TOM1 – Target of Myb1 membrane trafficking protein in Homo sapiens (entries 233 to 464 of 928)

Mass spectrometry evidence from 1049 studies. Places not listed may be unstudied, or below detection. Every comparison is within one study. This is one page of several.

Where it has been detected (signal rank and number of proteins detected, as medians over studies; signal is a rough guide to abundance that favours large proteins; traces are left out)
foreskin fibroblasts — no. 1500 of 3000 (3 studies, 970 to 2000)
ovary — no. 1600 of 3600 (2 studies, 1300 to 1900)
placenta barrier model — no. 2300 of 7000 (1 study)
pericytes (Homo sapiens with Severe acute respiratory syndrome coronavirus 2) — no. 2200 of 6500 (1 study)
colorectal cancer organoid cells — no. 1900 of 4700 (2 studies, 1700 to 2000)
cardiac endothelial cells — no. 2500 of 8400 (1 study)
spleen — no. 1600 of 3200 (1 study)
temporal lobe — no. 1700 of 3800 (1 study)
cytotrophoblast progenitor cells — no. 1500 of 2900 (1 study)
honeycomb cyst airway — no. 1700 of 3500 (1 study)
temporal artery — no. 1800 of 4200 (1 study)
myocardium — no. 1500 of 2800 (1 study)
NCH82 cells — no. 1400 of 2600 (1 study)
liver — no. 1900 of 4700 (20 studies, middle half 1600 to 2500)
AMO-1 cells — no. 2000 of 5300 (1 study)
tumor interstitial fluid — no. 1300 of 2200 (1 study)
thoracic aorta — no. 2300 of 6800 (1 study)
1321N1 cells — no. 2900 of 11000 (1 study)
melanoma — no. 2400 of 7300 (3 studies, 2400 to 3100)
A-498 cells — no. 2400 of 7400 (1 study)
LS180 cells — no. 3000 of 11000 (1 study)
GSC456 glioblastoma stem cells — no. 2400 of 7000 (1 study)
medulloblastoma — no. 2500 of 7700 (2 studies, 2200 to 2800)
Huh7 cells (Homo sapiens with Zika virus) — no. 1200 of 1800 (1 study)
Hs 578T cells — no. 2200 of 5600 (2 studies, 1800 to 2500)
HepaRG cells — no. 1400 of 2300 (2 studies, 1300 to 1500)
Huh7 cells (Homo sapiens with Dengue virus) — no. 1200 of 1800 (1 study)
medulla oblongata — no. 1600 of 2900 (1 study)
occipital artery — no. 1900 of 4200 (1 study)
glomerulus — no. 1200 of 1800 (1 study)
hippocampal graft (Homo sapiens with Mus musculus) — no. 2500 of 7600 (1 study)
CD3+ T cells — no. 1600 of 3100 (1 study)
BJ-5ta cells — no. 2300 of 6400 (1 study)
conventional CD4+ T cells — no. 1600 of 3000 (1 study)
hepatocyte spheroids — no. 1600 of 3200 (3 studies, 1500 to 1900)
nasal epithelium ALI culture — no. 1900 of 4300 (1 study)
bone marrow — no. 1800 of 3800 (2 studies, 1300 to 2300)
colon goblet cells — no. 2400 of 6800 (1 study)
Huh7 cells (Homo sapiens with Poliovirus) — no. 1200 of 1800 (1 study)
lung microvascular endothelial cells — no. 2000 of 4600 (1 study)
mitral valve — no. 1600 of 3000 (1 study)
prostate tumor orthograft (Homo sapiens with Mus musculus) — no. 1500 of 2700 (1 study)
cancer-associated fibroblasts — no. 2400 of 6700 (2 studies, 1600 to 3200)
Hep3B2.1-7 cells — no. 2400 of 6600 (1 study)
exocrine pancreas parenchyma — no. 2300 of 5900 (1 study)
patient-derived glioblastoma cells — no. 1900 of 4100 (1 study)
kidney endothelial cells — no. 2700 of 8500 (1 study)
OPM-2 cells — no. 2700 of 8100 (1 study)
iPSC-derived myoblasts — no. 2200 of 5700 (1 study)
AC16 cells (Homo sapiens with Severe acute respiratory syndrome coronavirus 2) — no. 2000 of 4400 (1 study)
pericytes (Homo sapiens with Human immunodeficiency virus 1 with Severe acute respiratory syndrome coronavirus 2) — no. 2400 of 6500 (1 study)
iPSC-derived neurons — no. 2600 of 7500 (4 studies, 2400 to 3900)
jejunal enteroids — no. 2500 of 6700 (1 study)
lung endothelial cells — no. 2800 of 8500 (1 study)
CHME3 cells — no. 1800 of 3800 (1 study)
MCF7 and T47D cells — no. 2600 of 7400 (1 study)
WI-38 cells — no. 1500 of 2500 (1 study)
memory T cells — no. 2200 of 5500 (1 study)
Huh7 cells (Homo sapiens with Severe acute respiratory syndrome coronavirus 2) — no. 2300 of 5900 (2 studies)
myotubes — no. 1800 of 3500 (2 studies, 1500 to 2100)
iPSC-derived astrocytes (Homo sapiens with JC polyomavirus) — no. 2600 of 7600 (1 study)
trophectoderm stem cells — no. 1700 of 3000 (1 study)
CD34+ hematopoietic stem/progenitor cells — no. 2500 of 7000 (1 study)
induced neurons — no. 2500 of 6700 (4 studies, 2000 to 3400)
fibroblastic foci — no. 1600 of 2700 (1 study)
colon — no. 2100 of 4600 (4 studies, 1400 to 2800)
H1944 cells — no. 1600 of 2700 (1 study)
hepatic progenitor cells — no. 1800 of 3400 (1 study)
amniotic fluid cells — no. 1600 of 2700 (1 study)
kidney organoids — no. 1800 of 3500 (1 study)
iPSC-derived endothelial cells — no. 2500 of 6700 (1 study)
nasal epithelium ALI culture (Homo sapiens with Severe acute respiratory syndrome coronavirus 2) — no. 2000 of 4300 (1 study)
OV231 cells — no. 2600 of 7200 (1 study)
NCI-H1975 cells — no. 2300 of 5500 (2 studies, 1600 to 3000)
diffuse intrinsic pontine glioma cells — no. 1600 of 2600 (1 study)
Ishikawa cells — no. 2600 of 6800 (1 study)
293T cells (Homo sapiens with Severe acute respiratory syndrome coronavirus 2) — no. 2700 of 7600 (1 study)
luminal progenitor cells — no. 2400 of 5800 (1 study)
retina — no. 2000 of 4100 (2 studies, 1400 to 2700)
cerebellum — no. 1900 of 3700 (5 studies, 970 to 2300)
H4 cells — no. 2300 of 5100 (1 study)
medulloblastoma tumor — no. 2900 of 8300 (1 study)
HFF-1 cells — no. 2300 of 5400 (3 studies, 2300 to 2900)
synovial membrane — no. 2600 of 7000 (1 study)
hTERT RPE-1 cells — no. 2700 of 7100 (3 studies, 2300 to 2800)
Flp-In 293 cells — no. 2800 of 7700 (1 study)
monocyte-derived dendritic cells — no. 1500 of 2100 (1 study)
Caco-2 cells — no. 2500 of 6000 (4 studies, 1500 to 3700)
GP2d cells — no. 2500 of 6200 (1 study)
293T cells — no. 2300 of 5400 (2 studies, 2000 to 2700)
HUVEC — no. 2600 of 6500 (5 studies, 1800 to 3300)
frontal lobe — no. 1700 of 2900 (1 study)
visceral adipose tissue — no. 1500 of 2300 (1 study)
SKM-1 cells — no. 2500 of 6000 (1 study)
colorectal adenoma — no. 2300 of 5200 (2 studies)
pancreatic β-like cell spheroids — no. 1600 of 2400 (1 study)
adipose tissue mast cells — no. 1800 of 3000 (1 study)
Huh7 cells (Homo sapiens with MERS coronavirus) — no. 2700 of 6900 (1 study)
PNT1A cells — no. 2400 of 5300 (1 study)
cardiac microtissues — no. 1700 of 2800 (1 study)
brainstem — no. 2000 of 4000 (1 study)
primary hepatocytes — no. 2400 of 5400 (2 studies, 1900 to 2900)
UPMD2 cells — no. 1800 of 3200 (1 study)
UPMM3 cells — no. 1800 of 3200 (1 study)
HCT-15 cells — no. 2500 of 5900 (2 studies, 1400 to 3600)
BT-20 cells — no. 2500 of 6000 (2 studies, 2200 to 2900)
aortic smooth muscle cells — no. 2400 of 5300 (1 study)
TT cells — no. 2900 of 8100 (1 study)
dermal lymphatic endothelial cells — no. 2200 of 4600 (1 study)
urinary bladder — no. 2200 of 4600 (1 study)
skin mast cells — no. 1800 of 2900 (1 study)
DAOY cells — no. 2500 of 5900 (2 studies, 2200 to 2800)
iPSC-derived midbrain dopaminergic neurons — no. 2700 of 6800 (2 studies, 1800 to 3600)
iPSC-derived astrocytes — no. 2700 of 6800 (4 studies, 2300 to 4600)
sonicate fluid — no. 1700 of 2700 (1 study)
cerebral organoids — no. 2700 of 6500 (6 studies, 1600 to 4100)
umbilical vein endothelial cells — no. 2500 of 5900 (3 studies, 2100 to 2800)
NB4 cells — no. 2300 of 4900 (2 studies, 1300 to 3400)
prostate cancer cells — no. 3300 of 9600 (1 study)
low-grade serous ovarian carcinoma cell lines — no. 2500 of 5500 (1 study)
pancreatic duct-like organoids — no. 2400 of 5200 (2 studies, 1800 to 2900)
activated CD4+ T cells — no. 2000 of 3400 (1 study)
LNCaP AI cells — no. 2700 of 6700 (1 study)
colorectal tumor — no. 2400 of 5100 (4 studies, 1400 to 3800)
HUVEC-CS cells — no. 2600 of 5900 (1 study)
skin-derived mast cells — no. 2100 of 4100 (1 study)
THP-1 cells — no. 2400 of 5100 (15 studies, middle half 1900 to 3000)
uterine fluid — no. 1700 of 2400 (1 study)
MDA-MB-468 cells — no. 2800 of 6700 (3 studies, 2600 to 2900)
osteosarcoma cells — no. 2800 of 7100 (1 study)
pericytes — no. 2700 of 6500 (1 study)
anterior lens capsule — no. 2500 of 5500 (1 study)
A2780 cells — no. 2900 of 7300 (3 studies, 1500 to 3200)
SU.86.86 cells — no. 3000 of 7900 (1 study)
RC-K8 cells — no. 3000 of 7800 (1 study)
alveolar type 2 epithelial cells — no. 1700 of 2600 (1 study)
dermal microvascular endothelial cells — no. 2800 of 6700 (2 studies, 2700 to 2900)
pancreatic cancer cell lines — no. 2000 of 3500 (1 study)
prostate — no. 1700 of 2500 (3 studies, 900 to 2500)
brain microvascular endothelial cells — no. 2400 of 4900 (5 studies, 1700 to 2500)
MCF10A cells — no. 2900 of 7200 (5 studies, 1900 to 4400)
differentiated neural progenitor cells — no. 2600 of 5900 (1 study)
TEX cells — no. 2800 of 6800 (1 study)
BJ fibroblasts — no. 1700 of 2500 (1 study)
fibroblasts — no. 2700 of 6000 (4 studies, 1600 to 3500)
iPSC-derived neuronal cells — no. 3000 of 7600 (1 study)
mammary epithelial and breast cancer cell lines — no. 2200 of 4300 (1 study)
ABC-1 cells — no. 2000 of 3300 (1 study)
HEK293T cells — no. 2700 of 6000 (32 studies, middle half 1500 to 3200)
valve interstitial cells — no. 3000 of 7600 (1 study)
neural stem cells — no. 3200 of 8400 (2 studies, 2900 to 3400)
RPE1 cells — no. 2300 of 4300 (2 studies, 2000 to 2600)
SK-N-SH cells (Homo sapiens with Severe acute respiratory syndrome coronavirus 2) — no. 2400 of 4600 (1 study)
brain organoids (Homo sapiens with Oropouche virus) — no. 2500 of 5200 (1 study)
colon mucosa — no. 2100 of 3700 (4 studies, 1300 to 3000)
iPSC-derived podocytes — no. 2000 of 3400 (1 study)
bone marrow stromal stem cells — no. 2100 of 3700 (1 study)
SCC-25 cells — no. 2000 of 3300 (1 study)
urothelial tumor cells — no. 2100 of 3700 (1 study)
brain endothelial cells — no. 3300 of 8500 (1 study)
femoral artery — no. 2100 of 3600 (1 study)
nasal mucosa — no. 2200 of 4000 (1 study)
OCI-Ly1 cells — no. 3200 of 7900 (1 study)
endometrium — no. 2200 of 4000 (1 study)
HepG2 cells — no. 2900 of 6400 (18 studies, middle half 2100 to 3100)
HCCLM3 cells — no. 2700 of 5800 (1 study)
PL-21 cells — no. 2700 of 5700 (1 study)
chronic lymphocytic leukemia cells — no. 2200 of 3800 (3 studies, 1900 to 2700)
LP-1 cells — no. 3200 of 8100 (1 study)
SUM159PT cells — no. 2800 of 6000 (4 studies, 2200 to 4500)
IMR-90 cells — no. 3100 of 7500 (1 study)
mobilized peripheral blood CD34+ cells — no. 3300 of 8300 (1 study)
naive T cells — no. 2700 of 5400 (1 study)
HFFF-TERT fibroblasts — no. 3000 of 6900 (2 studies, 2900 to 3100)
peripheral blood leukocytes — no. 2300 of 4100 (1 study)
ovarian carcinoma — no. 2400 of 4400 (1 study)
kidney tubular epithelial cells — no. 3500 of 9200 (1 study)
ARPE-19 cells — no. 2900 of 6600 (2 studies, 2600 to 3300)
NCI-H2030 cells — no. 2700 of 5600 (2 studies, 2500 to 3000)
HPAC cells — no. 2900 of 6100 (1 study)
liver sinusoidal endothelial cells — no. 3000 of 6800 (1 study)
pancreatic stellate cells — no. 2400 of 4200 (1 study)
H226 cells — no. 2100 of 3100 (1 study)
iPS cells — no. 2400 of 4300 (3 studies, 1800 to 4300)
enteroids — no. 2900 of 6300 (1 study)
metastatic pancreatic ductal adenocarcinoma tumor — no. 3100 of 7000 (1 study)
N/TERT-1 keratinocytes — no. 3100 of 6900 (1 study)
HMEC-1 cells — no. 2100 of 3300 (1 study)
Calu-3 cells (Homo sapiens with Severe acute respiratory syndrome coronavirus 2) — no. 3200 of 7400 (4 studies, 2400 to 3700)
MFM223 and MDA-MB-231 cells — no. 3100 of 6900 (1 study)
CD34+ bone marrow cells — no. 2400 of 4100 (1 study)
T47D cells — no. 2600 of 4800 (5 studies, 1700 to 3700)
NB1 cells — no. 3400 of 8300 (2 studies, 3200 to 3500)
germinal vesicle oocytes — no. 2900 of 6000 (1 study)
interventricular septum — no. 2700 of 5400 (1 study)
giant cell tumor of bone cells — no. 3100 of 7000 (1 study)
astrocytes (Homo sapiens with Severe acute respiratory syndrome coronavirus 2) — no. 2800 of 5600 (1 study)
Ramos cells — no. 3100 of 6700 (2 studies, 2000 to 4200)
astrocytes — no. 2600 of 4800 (2 studies, 2200 to 3000)
fibroblasts (Homo sapiens with human cytomegalovirus) — no. 3100 of 6600 (1 study)
Merkel cell carcinoma xenograft tumor (Homo sapiens with Mus musculus) — no. 3900 of 11000 (1 study)
Calu-3 cells — no. 3300 of 7400 (2 studies, 2800 to 3700)
SET-2 cells — no. 2900 of 5900 (1 study)
cervical squamous cell carcinoma cells — no. 3000 of 6300 (1 study)
HFF-1 cells (Homo sapiens with Human betaherpesvirus 5) — no. 2700 of 5100 (1 study)
LPS141 cells — no. 3500 of 8200 (1 study)
olfactory mucosa — no. 2200 of 3300 (1 study)
embryoid bodies — no. 3200 of 7200 (1 study)
T cells — no. 2500 of 4200 (2 studies, 1700 to 3300)
HBEC3-KT cells — no. 2600 of 4600 (1 study)
U1 cells (Homo sapiens with Human immunodeficiency virus 1) — no. 3100 of 6400 (1 study)
trophoblast stem cells — no. 2800 of 5200 (2 studies, 2600 to 3100)
cancer cell lines — no. 3200 of 6600 (1 study)
LM3 cells — no. 2800 of 5300 (1 study)
exocrine pancreas — no. 3000 of 5800 (2 studies, 2900 to 3100)
testis — no. 3000 of 5700 (1 study)
MelJuSo cells — no. 3200 of 6700 (1 study)
urothelial tumoroids — no. 2400 of 3800 (1 study)
HEK293 cells — no. 3300 of 7100 (29 studies, middle half 2500 to 3900)
astrocytes (Homo sapiens with Human immunodeficiency virus 1 with Severe acute respiratory syndrome coronavirus 2) — no. 2900 of 5600 (1 study)
WM239A cells — no. 3300 of 7200 (1 study)
EOL-1 cells — no. 3000 of 5900 (1 study)
MDA-MB-415 cells — no. 2500 of 4000 (1 study)
CD4+CCR6+ T cells — no. 2800 of 5000 (1 study)
SNU-423 cells — no. 3200 of 6600 (1 study)
MO3.13 cells — no. 2200 of 3200 (1 study)
MCF-7 cells — no. 3200 of 6500 (16 studies, middle half 2000 to 3800)
AML cells — no. 3100 of 6000 (3 studies, 2800 to 3900)
MDA-MB-231 cells — no. 3200 of 6600 (11 studies, middle half 2900 to 3600)
DLD-1 cells — no. 3700 of 8900 (3 studies, 1900 to 5500)
intermediate monocytes — no. 2500 of 4100 (1 study)
MOLM-13 cells — no. 3400 of 7600 (2 studies, 3100 to 3800)